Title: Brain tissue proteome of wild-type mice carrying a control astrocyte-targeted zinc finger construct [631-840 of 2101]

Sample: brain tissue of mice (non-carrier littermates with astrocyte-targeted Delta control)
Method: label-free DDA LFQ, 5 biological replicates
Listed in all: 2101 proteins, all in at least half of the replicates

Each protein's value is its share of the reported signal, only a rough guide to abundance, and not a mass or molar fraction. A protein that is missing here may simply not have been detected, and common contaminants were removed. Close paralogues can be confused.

631. Clint1 [Q99KN9] [280 ppm]
632. Hnrnpm [Q9D0E1] [280 ppm]
633. Slc8a2 [Q8K596] [280 ppm]
634. Map7d1 [A2AJI0] [280 ppm]
635. Tubb2b [Q9CWF2] [280 ppm, found in 4 of 5]
636. Pcp4 [P63054] [280 ppm]
637. Rala [P63321] [280 ppm]
638. Sh3gl1 [Q62419] [270 ppm]
639. Myl12b [Q3THE2] [270 ppm]
640. Sncg [Q9Z0F7] [270 ppm, found in 4 of 5]
641. Hspa4l [P48722] [270 ppm]
642. Ncald [Q91X97] [270 ppm]
643. Strn4 [P58404] [270 ppm]
644. Cbr3 [Q8K354] [270 ppm]
645. Capn2 [O08529] [270 ppm]
646. Ndufa5 [Q9CPP6] [270 ppm]
647. Pgm1 [Q9D0F9] [270 ppm]
648. Rab1a [P62821] [270 ppm]
649. Anxa7 [Q07076] [270 ppm]
650. Sh3glb1 [Q9JK48] [270 ppm]
651. Atp6v1f [Q9D1K2] [270 ppm]
652. Pea15 [Q62048] [270 ppm]
653. Gad2 [P48320] [270 ppm]
654. Actr1a [P61164] [270 ppm]
655. Oat [P29758] [270 ppm]
656. Rpl39 [P62892] [270 ppm, found in 4 of 5]
657. Dync1li1 [Q8R1Q8] [270 ppm]
658. Mthfd1l [Q3V3R1] [270 ppm, found in 4 of 5]
659. Gnb5 [P62881] [270 ppm]
660. Clta [O08585] [270 ppm]
661. Fhl1 [P97447] [270 ppm]
662. Bpnt1 [Q9Z0S1] [270 ppm]
663. Eloc [P83940] [270 ppm]
664. Atp2a2 [O55143] [270 ppm]
665. Psma3 [O70435] [260 ppm]
666. Aak1 [Q3UHJ0] [260 ppm]
667. Syncrip [Q7TMK9] [260 ppm]
668. Atp6v1g1 [Q9CR51] [260 ppm]
669. Cadps [Q80TJ1] [260 ppm]
670. Prkcg [P63318] [260 ppm]
671. Rpl22 [P67984] [260 ppm]
672. Map7 [O88735] [260 ppm]
673. Gpd1 [P13707] [260 ppm]
674. Psmc3 [O88685] [260 ppm]
675. Cpe [Q00493] [260 ppm]
676. Phgdh [Q61753] [260 ppm]
677. Cryz [P47199] [260 ppm]
678. Rpl27a [P14115] [260 ppm]
679. Hnrnpf [Q9Z2X1] [260 ppm]
680. Ndufb5 [Q9CQH3] [250 ppm]
681. Gmfb [Q9CQI3] [250 ppm]
682. Slc25a5 [P51881] [250 ppm]
683. Btbd8 [D3YUB6] [250 ppm]
684. Ndufs3 [Q9DCT2] [250 ppm]
685. Ndufab1 [Q9CR21] [250 ppm]
686. Eif3g [Q9Z1D1] [250 ppm]
687. Zc2hc1a [Q8BJH1] [250 ppm]
688. Gng12 [Q9DAS9] [250 ppm]
689. Psip1 [Q99JF8] [250 ppm]
690. Ddx1 [Q91VR5] [250 ppm]
691. Gls [D3Z7P3] [250 ppm]
692. Rps15 [P62843] [250 ppm]
693. Lin7b [O88951] [250 ppm]
694. Lap3 [Q9CPY7] [250 ppm]
695. Gnai1 [B2RSH2] [250 ppm]
696. Rcn2 [Q8BP92] [250 ppm]
697. Gng3 [P63216] [250 ppm]
698. Rab11fip5 [Q8R361] [240 ppm]
699. Ndufa3 [Q9CQ91] [240 ppm, found in 4 of 5]
700. Ndufa10 [Q99LC3] [240 ppm]
701. Rgs10 [Q9CQE5] [240 ppm, found in 4 of 5]
702. Dnajc8 [Q6NZB0] [240 ppm, found in 4 of 5]
703. Pin1 [Q9QUR7] [240 ppm]
704. Canx [P35564] [240 ppm]
705. Omg [Q63912] [240 ppm]
706. Serbp1 [Q9CY58] [240 ppm]
707. Vdac3 [Q60931] [240 ppm]
708. Uqcrq [Q9CQ69] [240 ppm]
709. Camk4 [P08414] [240 ppm]
710. Slc17a7 [Q3TXX4] [240 ppm]
711. Stmn1 [P54227] [240 ppm]
712. Kif21a [Q9QXL2] [240 ppm]
713. Cct3 [P80318] [240 ppm]
714. Trim3 [Q9R1R2] [240 ppm]
715. Myh14 [Q6URW6] [230 ppm]
716. Prkar2a [P12367] [230 ppm]
717. Hyou1 [Q9JKR6] [230 ppm]
718. Srrt [Q99MR6] [230 ppm]
719. Rims1 [Q99NE5] [230 ppm]
720. Cox7a2l [Q61387] [230 ppm]
721. Eif5 [P59325] [230 ppm]
722. Actr2 [P61161] [230 ppm]
723. Slc25a11 [Q9CR62] [230 ppm]
724. Aldh6a1 [Q9EQ20] [230 ppm]
725. Ptn [P63089] [230 ppm, found in 4 of 5]
726. Cit [P49025] [230 ppm]
727. Pa2g4 [P50580] [230 ppm]
728. Th [P24529] [230 ppm]
729. Tom1l2 [Q5SRX1] [230 ppm]
730. Hpcal4 [Q8BGZ1] [230 ppm]
731. Tpm1 [P58771] [230 ppm]
732. Calcoco1 [Q8CGU1] [230 ppm]
733. Dnajb11 [Q99KV1] [230 ppm]
734. Tjp1 [P39447] [230 ppm]
735. Ugp2 [Q91ZJ5] [230 ppm]
736. Acat2 [Q8CAY6] [230 ppm]
737. Klc2 [O88448] [220 ppm]
738. Ablim2 [Q8BL65] [220 ppm]
739. Rps18 [P62270] [220 ppm]
740. Ndufs7 [Q9DC70] [220 ppm]
741. Trim2 [Q9ESN6] [220 ppm]
742. Calu [O35887] [220 ppm]
743. Snrpd3 [P62320] [220 ppm]
744. Ap1b1 [O35643] [220 ppm]
745. Rpl38 [Q9JJI8] [220 ppm]
746. Gpd2 [Q64521] [220 ppm]
747. Blvrb [Q923D2] [220 ppm]
748. Raly [Q64012] [220 ppm]
749. Ndufs2 [Q91WD5] [220 ppm]
750. U2af2 [P26369] [220 ppm]
751. Ahcy [P50247] [220 ppm]
752. Ssbp1 [Q9CYR0] [220 ppm]
753. Rps4x [P62702] [220 ppm]
754. Nipsnap1 [O55125] [220 ppm]
755. Ppp2cb [P62715] [220 ppm]
756. Mink1 [Q9JM52] [220 ppm]
757. Anxa5 [P48036] [220 ppm]
758. Ndufb8 [Q9D6J5] [220 ppm]
759. Icam5 [Q60625] [220 ppm]
760. Cct8 [P42932] [220 ppm]
761. Cndp2 [Q9D1A2] [220 ppm]
762. Gsk3b [Q9WV60] [220 ppm]
763. Ranbp1 [P34022] [220 ppm]
764. Hadh [Q61425] [210 ppm]
765. Cyrib [Q921M7] [210 ppm]
766. Akr1a1 [Q9JII6] [210 ppm]
767. Cadm3 [Q99N28] [210 ppm]
768. U2af1 [Q9D883] [210 ppm]
769. Septin9 [Q80UG5] [210 ppm]
770. Ptk2b [Q9QVP9] [210 ppm]
771. Ccsap [Q8QZT2] [210 ppm]
772. Gphn [Q8BUV3] [210 ppm]
773. Camk2g [Q923T9] [210 ppm]
774. Vps29 [Q9QZ88] [210 ppm]
775. Srsf5 [O35326] [210 ppm, found in 4 of 5]
776. Hdlbp [Q8VDJ3] [210 ppm]
777. Ppa2 [Q91VM9] [210 ppm]
778. Map1lc3a [Q91VR7] [210 ppm]
779. Clic4 [Q9QYB1] [210 ppm]
780. Tpr [F6ZDS4] [210 ppm]
781. Slc3a2 [P10852] [210 ppm]
782. Pdxp [P60487] [210 ppm]
783. Aldh1a1 [P24549] [210 ppm]
784. Glod4 [Q9CPV4] [210 ppm]
785. Erp44 [Q9D1Q6] [210 ppm]
786. Ddx17 [Q501J6] [210 ppm]
787. Strap [Q9Z1Z2] [210 ppm]
788. Mecp2 [Q9Z2D6] [210 ppm]
789. Golga3 [P55937] [210 ppm]
790. Gnaq [P21279] [210 ppm]
791. Auh [Q9JLZ3] [210 ppm]
792. Arhgef7 [Q9ES28] [210 ppm]
793. Elavl1 [P70372] [210 ppm]
794. Add3 [Q9QYB5] [210 ppm]
795. Pals2 [Q9JLB0] [200 ppm]
796. Pdia4 [P08003] [200 ppm]
797. Vps26b [Q8C0E2] [200 ppm]
798. Slc12a5 [Q91V14] [200 ppm]
799. Fkbp4 [P30416] [200 ppm]
800. G6pdx [Q00612] [200 ppm]
801. Acy1 [Q99JW2] [200 ppm]
802. Psmb4 [P99026] [200 ppm]
803. Ak3 [Q9WTP7] [200 ppm]
804. Anks1b [Q8BIZ1] [200 ppm]
805. Aldh2 [P47738] [200 ppm]
806. Clu [Q06890] [200 ppm]
807. Dbnl [Q62418] [200 ppm]
808. Rbmx [Q9WV02] [200 ppm]
809. Ddx3x/D1Pas1 [Q62167] [200 ppm]
810. Atp5pf [P97450] [200 ppm]
811. Myo5a [Q99104] [200 ppm]
812. Eef1g [Q9D8N0] [200 ppm]
813. Nebl [Q9DC07] [200 ppm]
814. Gmpr [Q9DCZ1] [200 ppm]
815. Adam22 [Q9R1V6] [200 ppm]
816. Gpd1l [Q3ULJ0] [200 ppm]
817. Rab14 [Q91V41] [200 ppm]
818. Phpt1 [Q9DAK9] [200 ppm]
819. Kif3b [Q61771] [190 ppm]
820. Lxn [P70202] [190 ppm]
821. Necap1 [Q9CR95] [190 ppm]
822. Pfkl [P12382] [190 ppm]
823. Rps20 [P60867] [190 ppm]
824. Abi2 [P62484] [190 ppm]
825. Impa1 [O55023] [190 ppm]
826. Eif4a1 [P60843] [190 ppm]
827. Kctd16 [Q5DTY9] [190 ppm]
828. Eif1ax [Q8BMJ3] [190 ppm, found in 4 of 5]
829. Nipsnap2 [O55126] [190 ppm]
830. Psmd13 [Q9WVJ2] [190 ppm, found in 4 of 5]
831. Ptbp2 [Q91Z31] [190 ppm]
832. Ndufb7 [Q9CR61] [190 ppm]
833. Rpl30 [P62889] [190 ppm]
834. Dlgap2 [Q8BJ42] [190 ppm]
835. Ccdc6 [D3YZP9] [190 ppm]
836. Epn1 [Q80VP1] [190 ppm]
837. Gipc1 [Q9Z0G0] [190 ppm]
838. Hspe1 [Q64433] [190 ppm]
839. Sorbs1 [Q62417] [190 ppm]
840. Rpl23 [P62830] [190 ppm]